## Itgb5 – Integrin beta in Rattus norvegicus [A0A8I5ZKE8]

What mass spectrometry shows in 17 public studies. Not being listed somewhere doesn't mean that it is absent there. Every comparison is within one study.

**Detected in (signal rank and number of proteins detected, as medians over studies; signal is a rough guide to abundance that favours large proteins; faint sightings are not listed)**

- R28 cells [#430 of 4200 (1 study)]
- bone marrow mesenchymal stromal cells [#930 of 7300 (1 study)]
- glomerulus [#860 of 6200 (1 study)]
- cardiomyocytes [#1400 of 5500 (1 study)]
- cochlea [#940 of 2000 (1 study)]
- atrial cardiomyocytes [#1500 of 4400 (1 study)]
- cardiomyocyte-neuron co-culture [#1300 of 2500 (1 study)]
- lung [#2800 of 7600 (2 studies, 2500 to 3000)]
- neurointermediate lobe of pituitary [#2800 of 7000 (1 study)]
- kidney tubules [#2700 of 5900 (1 study)]
- spinal cord [#2900 of 6700 (2 studies, 2400 to 3300)]
- submandibular gland [#2700 of 4700 (1 study)]
- trigeminal ganglion [#2900 of 4800 (1 study)]
- INS-1E cells [#5100 of 10000 (1 study)]

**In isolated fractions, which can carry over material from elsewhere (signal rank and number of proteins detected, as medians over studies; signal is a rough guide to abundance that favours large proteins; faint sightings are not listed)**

- cardiomyocytes, membranes and myofilaments [#420 of 1500 (1 study)]

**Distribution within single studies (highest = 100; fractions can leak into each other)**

- tumor cell spheroids 100, microvascular fragment spheroids 79, angiotumoroids 38
- fractions of INS-1E cells: nucleus 100, membranes 44, whole 40

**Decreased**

- angiotumoroid (tumor cells plus microvascular fragments) vs tumor cell spheroid [angiotumoroids of primary rat breast tumor cells co-cultured with adipose-derived microvascular fragments in low-attachment culture vs spheroids of primary rat breast tumor cells grown in low-attachment culture]: 2.6-fold (n=4)
- angiotumoroid (tumor cells plus microvascular fragments) vs microvascular fragment spheroid [angiotumoroids of primary rat breast tumor cells co-cultured with adipose-derived microvascular fragments in low-attachment culture vs spheroids of rat adipose-derived microvascular fragments grown in low-attachment culture]: 2-fold (n=4)

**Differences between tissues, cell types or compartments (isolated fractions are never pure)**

- nucleus vs total lysate [Rattus norvegicus INS-1E cells]: 2.2-fold higher (n=3)
- tubules vs glomeruli, after ex vivo perifusion [Rattus norvegicus]: 9.6-fold lower (n=3)